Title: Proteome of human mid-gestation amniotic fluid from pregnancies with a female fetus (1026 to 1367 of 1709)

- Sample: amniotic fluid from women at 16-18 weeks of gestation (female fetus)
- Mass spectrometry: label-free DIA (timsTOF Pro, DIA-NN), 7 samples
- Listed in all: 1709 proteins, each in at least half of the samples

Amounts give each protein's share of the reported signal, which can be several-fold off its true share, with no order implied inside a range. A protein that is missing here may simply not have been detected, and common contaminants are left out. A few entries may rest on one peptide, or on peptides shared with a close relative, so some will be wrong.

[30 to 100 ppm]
ACO1 (Cytoplasmic aconitate hydratase) [P21399]; ACO2 (Aconitate hydratase, mitochondrial) [Q99798]; ACSL4 (Long-chain-fatty-acid--CoA ligase 4) [O60488]; ACTN1 (Alpha-actinin-1) [P12814]; ACTR3 (Actin-related protein 3) [P61158]; ADAM22 (Disintegrin and metalloproteinase domain-containing protein 22) [Q9P0K1]; ADAMTS1 (A disintegrin and metalloproteinase with thrombospondin motifs 1) [Q9UHI8]; ADH5 (Alcohol dehydrogenase class-3) [P11766]; ADI1 (Acireductone dioxygenase) [Q9BV57]; AFG3L2 (Mitochondrial inner membrane m-AAA protease component AFG3L2) [Q9Y4W6]; AKR7A2 (Aflatoxin B1 aldehyde reductase member 2) [O43488]; ALDH3B1 (Aldehyde dehydrogenase family 3 member B1) [P43353]; ALDH9A1 (4-trimethylaminobutyraldehyde dehydrogenase) [P49189].
ALYREF (THO complex subunit 4) [Q86V81]; AMY1B (Alpha-amylase 1B) [P0DTE7]; ANG (Angiogenin) [P03950]; ANP32A (Acidic leucine-rich nuclear phosphoprotein 32 family member A) [P39687]; ANXA6 (Annexin A6) [P08133]; ANXA7 (Annexin A7) [P20073]; AOC3 (Amine oxidase [copper-containing] 3) [Q16853]; APLP2 (Amyloid beta precursor like protein 2) [Q06481]; APOC3 (Apolipoprotein C-III) [P02656]; ARF4 (ADP-ribosylation factor 4) [P18085]; ARF6 (ADP-ribosylation factor 6) [P62330]; ARHGDIB (Rho GDP-dissociation inhibitor 2) [P52566]; ART3 (Ecto-ADP-ribosyltransferase 3) [Q13508].
ASAP1 (Arf-GAP with SH3 domain, ANK repeat and PH domain-containing protein 1) [Q9ULH1]; ASL (Argininosuccinate lyase) [P04424]; ATP1A1 (Sodium/potassium-transporting ATPase subunit alpha-1) [P05023]; ATP5F1A (ATP synthase F(1) complex subunit alpha, mitochondrial) [P25705]; ATP6AP1 (V-type proton ATPase subunit S1) [Q15904]; ATP6V1A (V-type proton ATPase catalytic subunit A) [P38606]; ATP6V1B2 (V-type proton ATPase subunit B, brain isoform) [P21281]; BAIAP2 (BAR/IMD domain-containing adapter protein 2) [Q9UQB8]; BLVRB (Flavin reductase (NADPH)) [P30043]; BPGM (Bisphosphoglycerate mutase) [P07738]; BROX (BRO1 domain-containing protein BROX) [Q5VW32]; CACNA2D1 (Voltage-dependent calcium channel subunit alpha-2/delta-1) [P54289]; CADM3 (Cell adhesion molecule 3) [Q8N126].
CAMK2A (Calcium/calmodulin-dependent protein kinase type II subunit alpha) [Q9UQM7]; CANT1 (Soluble calcium-activated nucleotidase 1) [Q8WVQ1]; CAPN2 (Calpain-2 catalytic subunit) [P17655]; CAPZA1 (F-actin-capping protein subunit alpha-1) [P52907]; CBLN4 (Cerebellin-4) [Q9NTU7]; CCDC80 (Coiled-coil domain-containing protein 80) [Q76M96]; CCL14 (C-C motif chemokine 14) [Q16627]; CCT2 (T-complex protein 1 subunit beta) [P78371]; CCT3 (T-complex protein 1 subunit gamma) [P49368]; CCT6A (T-complex protein 1 subunit zeta) [P40227]; CCT7 (T-complex protein 1 subunit eta) [Q99832]; CD36 (Platelet glycoprotein 4) [P16671]; CD47 (Leukocyte surface antigen CD47) [Q08722].
CD58 (Lymphocyte function-associated antigen 3) [P19256]; CDC42 (Cell division control protein 42 homolog) [P60953]; CDH8 (Cadherin-8) [P55286]; CDON (Cell adhesion molecule-related/down-regulated by oncogenes) [Q4KMG0]; CEMIP (Cell migration-inducing and hyaluronan-binding protein) [Q8WUJ3]; CEMIP2 (Cell surface hyaluronidase CEMIP2) [Q9UHN6]; CETP (Cholesteryl ester transfer protein) [P11597]; CHMP1B (Charged multivesicular body protein 1b) [Q7LBR1]; CHMP2A (Charged multivesicular body protein 2a) [O43633]; CHMP3 (Charged multivesicular body protein 3) [Q9Y3E7]; CHODL (Chondrolectin) [Q9H9P2]; CHRD (Chordin) [Q9H2X0]; CHRDL1 (Chordin-like protein 1) [Q9BU40].
CHST3 (Carbohydrate sulfotransferase 3) [Q7LGC8]; CILP2 (Cartilage intermediate layer protein 2) [Q8IUL8]; CLDN3 (Claudin-3) [O15551]; CLDN6 (Claudin-6) [P56747]; CLN5 (Bis(monoacylglycero)phosphate synthase CLN5) [O75503]; CMPK1 (UMP-CMP kinase) [P30085]; CNP (2',3'-cyclic-nucleotide 3'-phosphodiesterase) [P09543]; COCH (Cochlin) [O43405]; COL16A1 (Collagen alpha-1(XVI) chain) [Q07092]; COL17A1 (Collagen alpha-1(XVII) chain) [Q9UMD9]; COPB2 (Coatomer subunit beta') [P35606]; CPA4 (Carboxypeptidase A4) [Q9UI42]; CPN1 (Carboxypeptidase N catalytic chain) [P15169].
CPVL (Probable serine carboxypeptidase CPVL) [Q9H3G5]; CPXM1 (Probable carboxypeptidase X1) [Q96SM3]; CRABP2 (Cellular retinoic acid-binding protein 2) [P29373]; CRK (Adapter molecule crk) [P46108]; CRP (C-reactive protein) [P02741]; CRYAB (Alpha-crystallin B chain) [P02511]; CRYL1 (Lambda-crystallin homolog) [Q9Y2S2]; CSRP1 (Cysteine and glycine-rich protein 1) [P21291]; CTNNA1 (Catenin alpha-1) [P35221]; CTNNB1 (Catenin beta-1) [P35222]; CTSH (Pro-cathepsin H) [P09668]; CXADR (Coxsackievirus and adenovirus receptor) [P78310]; CXCL16 (C-X-C motif chemokine 16) [Q9H2A7].
CYBRD1 (Plasma membrane ascorbate-dependent reductase CYBRD1) [Q53TN4]; CYCS (Cytochrome c) [P99999]; DDC (Aromatic-L-amino-acid decarboxylase) [P20711]; DHRS11 (Dehydrogenase/reductase SDR family member 11) [Q6UWP2]; DKK1 (Dickkopf-related protein 1) [O94907]; DLD (Dihydrolipoyl dehydrogenase, mitochondrial) [P09622]; DNPEP (Aspartyl aminopeptidase) [Q9ULA0]; DPYSL2 (Dihydropyrimidinase-related protein 2) [Q16555]; DPYSL4 (Dihydropyrimidinase-related protein 4) [O14531]; DYNC1H1 (Cytoplasmic dynein 1 heavy chain 1) [Q14204]; DYNC1I2 (Cytoplasmic dynein 1 intermediate chain 2) [Q13409]; EFNA1 (Ephrin-A1) [P20827]; EGFR (Epidermal growth factor receptor) [P00533].
EIF4A1 (Eukaryotic initiation factor 4A-I) [P60842]; EIF6 (Eukaryotic translation initiation factor 6) [P56537]; ENPP1 (Ectonucleotide pyrophosphatase/phosphodiesterase family member 1) [P22413]; EPB41L3 (Band 4.1-like protein 3) [Q9Y2J2]; ERO1A (ERO1-like protein alpha) [Q96HE7]; ERP44 (Endoplasmic reticulum resident protein 44) [Q9BS26]; EXT1 (Exostosin-1) [Q16394]; F7 (Coagulation factor VII) [P08709]; FABP4 (Fatty acid-binding protein, adipocyte) [P15090]; FABP7 (Fatty acid-binding protein, brain) [O15540]; FAM3A (Protein FAM3A) [P98173]; FAM3D (Protein FAM3D) [Q96BQ1]; FDPS (Farnesyl pyrophosphate synthase) [P14324].
FERMT3 (Fermitin family homolog 3) [Q86UX7]; FGFR4 (Fibroblast growth factor receptor 4) [P22455]; FKBP1A (Peptidyl-prolyl cis-trans isomerase FKBP1A) [P62942]; FLOT1 (Flotillin-1) [O75955]; FLRT3 (Leucine-rich repeat transmembrane protein FLRT3) [Q9NZU0]; FREM1 (FRAS1-related extracellular matrix protein 1) [Q5H8C1]; FSCN1 (Fascin) [Q16658]; FUCA1 (Tissue alpha-L-fucosidase) [P04066]; FUCA2 (Plasma alpha-L-fucosidase) [Q9BTY2]; GBE1 (1,4-alpha-glucan-branching enzyme) [Q04446]; GCNT1 (Beta-1,3-galactosyl-O-glycosyl-glycoprotein beta-1,6-N-acetylglucosaminyltransferase) [Q02742]; GDI1 (Rab GDP dissociation inhibitor alpha) [P31150]; GLO1 (Lactoylglutathione lyase) [Q04760].
GLRX (Glutaredoxin-1) [P35754]; GLUL (Glutamine synthetase) [P15104]; GMFG (Glia maturation factor gamma) [O60234]; GOLGA3 (Golgin subfamily A member 3) [Q08378]; GOLIM4 (Golgi integral membrane protein 4) [O00461]; GPC4 (Glypican-4) [O75487]; GSG1 (Germ cell-specific gene 1 protein) [Q2KHT4]; GSS (Glutathione synthetase) [P48637]; HAVCR2 (Hepatitis A virus cellular receptor 2) [Q8TDQ0]; HLA-C (HLA class I histocompatibility antigen, C alpha chain) [P10321]; HMGB1P1 (High mobility group protein B1-like 1) [B2RPK0]; HMGB3 (High mobility group protein B3) [O15347]; HNRNPA1 (Heterogeneous nuclear ribonucleoprotein A1) [P09651].
HNRNPD (Heterogeneous nuclear ribonucleoprotein D0) [Q14103]; HNRNPK (Heterogeneous nuclear ribonucleoprotein K) [P61978]; HNRNPU (Heterogeneous nuclear ribonucleoprotein U) [Q00839]; HPCAL1 (Hippocalcin-like protein 1) [P37235]; HPN (Serine protease hepsin) [P05981]; HSPA13 (Heat shock 70 kDa protein 13) [P48723]; HSPA4 (Heat shock 70 kDa protein 4) [P34932]; HSPA9 (Stress-70 protein, mitochondrial) [P38646]; HSPD1 (60 kDa heat shock protein, mitochondrial) [P10809]; HSPE1 (10 kDa heat shock protein, mitochondrial) [P61604]; IGDCC4 (Immunoglobulin superfamily DCC subclass member 4) [Q8TDY8]; IGF2R (Cation-independent mannose-6-phosphate receptor) [P11717]; IGHV1-58 (Immunoglobulin heavy variable 1-58) [A0A0C4DH39].
IGHV1-8 (Immunoglobulin heavy variable 1-8) [P0DP01]; IGHV2-70D (Immunoglobulin heavy variable 2-70D) [A0A0C4DH43]; IGKV2-30 (Immunoglobulin kappa variable 2-30) [P06310]; IGKV2D-30 (Immunoglobulin kappa variable 2D-30) [A0A075B6S6]; IGLV3-12 (Immunoglobulin lambda variable 3-12) [A0A075B6K2]; IL36RN (Interleukin-36 receptor antagonist protein) [Q9UBH0]; ILF3 (Interleukin enhancer-binding factor 3) [Q12906]; ISG15 (Ubiquitin-like protein ISG15) [P05161]; ITGAV (Integrin alpha-V) [P06756]; ITGB6 (Integrin beta-6) [P18564]; ITM2B (Integral membrane protein 2B) [Q9Y287]; KIAA1958 (Uncharacterized protein KIAA1958) [Q8N8K9]; KIF5B (Kinesin-1 heavy chain) [P33176].
KLK13 (Kallikrein-13) [Q9UKR3]; KPNB1 (Importin subunit beta-1) [Q14974]; LEFTY2 (Left-right determination factor 2) [O00292]; LEP (Leptin) [P41159]; LTBP2 (Latent-transforming growth factor beta-binding protein 2) [Q14767]; MAMDC4 (Apical endosomal glycoprotein) [Q6UXC1]; MAPK1 (Mitogen-activated protein kinase 1) [P28482]; MARCKS (Myristoylated alanine-rich C-kinase substrate) [P29966]; MARCKSL1 (MARCKS-related protein) [P49006]; MASP1 (Mannan-binding lectin serine protease 1) [P48740]; MDH2 (Malate dehydrogenase, mitochondrial) [P40926]; ME2 (NAD-dependent malic enzyme, mitochondrial) [P23368]; MERTK (Tyrosine-protein kinase Mer) [Q12866].
METRNL (Meteorin-like protein) [Q641Q3]; MFAP5 (Microfibrillar-associated protein 5) [Q13361]; MGP (Matrix Gla protein) [P08493]; MMP10 (Stromelysin-2) [P09238]; MMP19 (Matrix metalloproteinase-19) [Q99542]; MMP7 (Matrilysin) [P09237]; MMRN2 (Multimerin-2) [Q9H8L6]; MRC1 (Macrophage mannose receptor 1) [P22897]; MUC6 (Mucin-6) [Q6W4X9]; MYH10 (Myosin-10) [P35580]; MYO15B (Unconventional myosin-XVB) [Q96JP2]; NAPRT (Nicotinate phosphoribosyltransferase) [Q6XQN6]; NCL (Nucleolin) [P19338].
NCR3LG1 (Natural cytotoxicity triggering receptor 3 ligand 1) [Q68D85]; NDRG1 (Protein NDRG1) [Q92597]; NEU1 (Sialidase-1) [Q99519]; NIT2 (Omega-amidase NIT2) [Q9NQR4]; NME2P1 (Putative nucleoside diphosphate kinase) [O60361]; OMD (Osteomodulin) [Q99983]; OSCAR (Osteoclast-associated immunoglobulin-like receptor) [Q8IYS5]; OTUB1 (Ubiquitin thioesterase OTUB1) [Q96FW1]; OXSR1 (Serine/threonine-protein kinase OSR1) [O95747]; P4HA2 (Prolyl 4-hydroxylase subunit alpha-2) [O15460]; PAMR1 (Inactive serine protease PAMR1) [Q6UXH9]; PARK7 (Parkinson disease protein 7) [Q99497]; PBLD (Phenazine biosynthesis-like domain-containing protein) [P30039].
PCDH10 (Protocadherin-10) [Q9P2E7]; PCDHGC3 (Protocadherin gamma-C3) [Q9UN70]; PDCD6 (Programmed cell death protein 6) [O75340]; PFKL (ATP-dependent 6-phosphofructokinase, liver type) [P17858]; PFN2 (Profilin-2) [P35080]; PGM3 (Phosphoacetylglucosamine mutase) [O95394]; PILRA (Paired immunoglobulin-like type 2 receptor alpha) [Q9UKJ1]; PITPNA (Phosphatidylinositol transfer protein alpha isoform) [Q00169]; PLA2G7 (Platelet-activating factor acetylhydrolase) [Q13093]; PLAUR (Urokinase plasminogen activator surface receptor) [Q03405]; PLB1 (Phospholipase B1, membrane-associated) [Q6P1J6]; PLCD1 (1-phosphatidylinositol 4,5-bisphosphate phosphodiesterase delta-1) [P51178]; PLOD3 (Multifunctional procollagen lysine hydroxylase and glycosyltransferase LH3) [O60568].
PLPPR4 (Phospholipid phosphatase-related protein type 4) [Q7Z2D5]; PLXNB2 (Plexin-B2) [O15031]; PON3 (Serum paraoxonase/lactonase 3) [Q15166]; PPP2R1A (Serine/threonine-protein phosphatase 2A 65 kDa regulatory subunit A alpha isoform) [P30153]; PRCP (Lysosomal Pro-X carboxypeptidase) [P42785]; PRDX3 (Thioredoxin-dependent peroxide reductase, mitochondrial) [P30048]; PRDX5 (Peroxiredoxin-5, mitochondrial) [P30044]; PRKAR2A (cAMP-dependent protein kinase type II-alpha regulatory subunit) [P13861]; PROC (Vitamin K-dependent protein C) [P04070]; PROZ (Vitamin K-dependent protein Z) [P22891]; PRSS23 (Serine protease 23) [O95084]; PSG6 (Pregnancy-specific beta-1-glycoprotein 6) [Q00889]; PSMA3 (Proteasome subunit alpha type-3) [P25788].
PSMA6 (Proteasome subunit alpha type-6) [P60900]; PSMA7 (Proteasome subunit alpha type-7) [O14818]; PSMB1 (Proteasome subunit beta type-1) [P20618]; PSMB4 (Proteasome subunit beta type-4) [P28070]; PSME2 (Proteasome activator complex subunit 2) [Q9UL46]; PSPH (Phosphoserine phosphatase) [P78330]; PTGFRN (Prostaglandin F2 receptor negative regulator) [Q9P2B2]; PTMS (Parathymosin) [P20962]; PTPRG (Receptor-type tyrosine-protein phosphatase gamma) [P23470]; QDPR (Dihydropteridine reductase) [P09417]; RAB6A (Ras-related protein Rab-6A) [P20340]; RAB7A (Ras-related protein Rab-7a) [P51149]; RBMXL1 (RNA binding motif protein, X-linked-like-1) [Q96E39].
RNH1 (Ribonuclease inhibitor) [P13489]; ROBO1 (Roundabout homolog 1) [Q9Y6N7]; ROBO2 (Roundabout homolog 2) [Q9HCK4]; ROR1 (Inactive tyrosine-protein kinase transmembrane receptor ROR1) [Q01973]; RPL10A (Large ribosomal subunit protein uL1) [P62906]; RPL22 (Large ribosomal subunit protein eL22) [P35268]; RPL35 (Large ribosomal subunit protein uL29) [P42766]; RPS28 (Small ribosomal subunit protein eS28) [P62857]; RPS3 (Small ribosomal subunit protein uS3) [P23396]; RPS4Y1 (Small ribosomal subunit protein eS4, Y isoform 1) [P22090]; RPS6 (Small ribosomal subunit protein eS6) [P62753]; RPS8 (Small ribosomal subunit protein eS8) [P62241]; RTN4RL2 (Reticulon-4 receptor-like 2) [Q86UN3].
S100A6 (Protein S100-A6) [P06703]; SARG (Specifically androgen-regulated gene protein) [Q9BW04]; SARS1 (Serine--tRNA ligase, cytoplasmic) [P49591]; SCEL (Sciellin) [O95171]; SCGB3A2 (Secretoglobin family 3A member 2) [Q96PL1]; SCPEP1 (Retinoid-inducible serine carboxypeptidase) [Q9HB40]; SEPTIN9 (Septin-9) [Q9UHD8]; SGSM2 (Small G protein signaling modulator 2) [O43147]; SIAE (Sialate O-acetylesterase) [Q9HAT2]; SIL1 (Nucleotide exchange factor SIL1) [Q9H173]; SIPA1 (Signal-induced proliferation-associated protein 1) [Q96FS4]; SKP1 (S-phase kinase-associated protein 1) [P63208]; SLC25A5 (ADP/ATP translocase 2) [P05141].
SLC2A5 (Solute carrier family 2, facilitated glucose transporter member 5) [P22732]; SLC44A2 (Choline transporter-like protein 2) [Q8IWA5]; SLC5A12 (Sodium-coupled monocarboxylate transporter 2) [Q1EHB4]; SLCO4C1 (Solute carrier organic anion transporter family member 4C1) [Q6ZQN7]; SLK (STE20-like serine/threonine-protein kinase) [Q9H2G2]; SMOC1 (SPARC-related modular calcium-binding protein 1) [Q9H4F8]; SMPDL3A (Cyclic GMP-AMP phosphodiesterase SMPDL3A) [Q92484]; SNAP23 (Synaptosomal-associated protein 23) [O00161]; SNX1 (Sorting nexin-1) [Q13596]; SORD (Sorbitol dehydrogenase) [Q00796]; SORT1 (Sortilin) [Q99523]; ST6GAL1 (Beta-galactoside alpha-2,6-sialyltransferase 1) [P15907]; STIP1 (Stress-induced-phosphoprotein 1) [P31948].
STK24 (Serine/threonine-protein kinase 24) [Q9Y6E0]; STK26 (Serine/threonine-protein kinase 26) [Q9P289]; SULT1B1 (Sulfotransferase 1B1) [O43704]; SULT2A1 (Sulfotransferase 2A1) [Q06520]; TAOK1 (Serine/threonine-protein kinase TAO1) [Q7L7X3]; TCN2 (Transcobalamin-2) [P20062]; TCP1 (T-complex protein 1 subunit alpha) [P17987]; TGFBR2 (TGF-beta receptor type-2) [P37173]; THBS4 (Thrombospondin-4) [P35443]; TLN1 (Talin-1) [Q9Y490]; TLR2 (Toll-like receptor 2) [O60603]; TMC5 (Transmembrane channel-like protein 5) [Q6UXY8]; TOM1 (Target of Myb1 membrane trafficking protein) [O60784].
TP53I3 (Quinone oxidoreductase PIG3) [Q53FA7]; TPM1 (Tropomyosin alpha-1 chain) [P09493]; TPM2 (Tropomyosin beta chain) [P07951]; TPM3 (Tropomyosin alpha-3 chain) [P06753]; TPT1 (Translationally-controlled tumor protein) [P13693]; TRHDE (Thyrotropin-releasing hormone-degrading ectoenzyme) [Q9UKU6]; TSKU (Tsukushi) [Q8WUA8]; TSPAN8 (Tetraspanin-8) [P19075]; TTN (Titin) [Q8WZ42]; UBE2K (Ubiquitin-conjugating enzyme E2 K) [P61086]; UCHL3 (Ubiquitin carboxyl-terminal hydrolase isozyme L3) [P15374]; UGGT1 (UDP-glucose:glycoprotein glucosyltransferase 1) [Q9NYU2]; UGP2 (UTP--glucose-1-phosphate uridylyltransferase) [Q16851].
UMOD (Uromodulin) [P07911]; USH1C (Harmonin) [Q9Y6N9]; VAMP8 (Vesicle-associated membrane protein 8) [Q9BV40]; VIT (Vitrin) [Q6UXI7]; VPS4B (Vacuolar protein sorting-associated protein 4B) [O75351]; VTA1 (Vacuolar protein sorting-associated protein VTA1 homolog) [Q9NP79]; VTCN1 (V-set domain-containing T-cell activation inhibitor 1) [Q7Z7D3]; VWF (von Willebrand factor) [P04275].

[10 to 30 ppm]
ADAMTS15 (A disintegrin and metalloproteinase with thrombospondin motifs 15) [Q8TE58]; ADPRS (ADP-ribosylhydrolase ARH3) [Q9NX46]; AGR2 (Anterior gradient protein 2 homolog) [O95994]; ATP8B1 (Phospholipid-transporting ATPase IC) [O43520]; CHGA (Chromogranin-A) [P10645]; CHPF (Chondroitin sulfate synthase 2) [Q8IZ52]; DSTN (Destrin) [P60981]; GFRA1 (GDNF family receptor alpha-1) [P56159]; HLA-B (HLA class I histocompatibility antigen, B alpha chain) [P01889]; MTTP (Microsomal triglyceride transfer protein large subunit) [P55157]; MYO1C (Unconventional myosin-Ic) [O00159]; NEO1 (Neogenin) [Q92859]; P4HA1 (Prolyl 4-hydroxylase subunit alpha-1) [P13674]; PAFAH1B3 (Platelet-activating factor acetylhydrolase IB subunit alpha1) [Q15102]; PPP1CB (Serine/threonine-protein phosphatase PP1-beta catalytic subunit) [P62140]; RNPEP (Aminopeptidase B) [Q9H4A4]; RPS9 (Small ribosomal subunit protein uS4) [P46781]; S100A16 (Protein S100-A16) [Q96FQ6]; SEMA3B (Semaphorin-3B) [Q13214]; STXBP5 (Syntaxin-binding protein 5) [Q5T5C0].
TMPRSS2 (Transmembrane protease serine 2) [O15393]; TSN (Translin) [Q15631].